LONP1, Lon protease homolog, mitochondrial, Canis lupus

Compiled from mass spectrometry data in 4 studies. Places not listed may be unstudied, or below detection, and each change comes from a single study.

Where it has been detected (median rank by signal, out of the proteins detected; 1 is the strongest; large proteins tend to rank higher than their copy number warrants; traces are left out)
* MDCK cells (Canis lupus familiaris with Influenza A virus) — rank 260 of 1300 (1 study)
* SI-6 cells (Canis lupus familiaris with Influenza A virus) — rank 270 of 1300 (1 study)
* mammary tumor — rank 930 of 2000 (1 study)
* endothelial colony-forming cells — rank 2000 of 7200 (1 study)

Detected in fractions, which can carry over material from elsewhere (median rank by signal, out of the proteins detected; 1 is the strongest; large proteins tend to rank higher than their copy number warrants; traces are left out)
* duodenum, mucus — rank 460 of 3300 (1 study)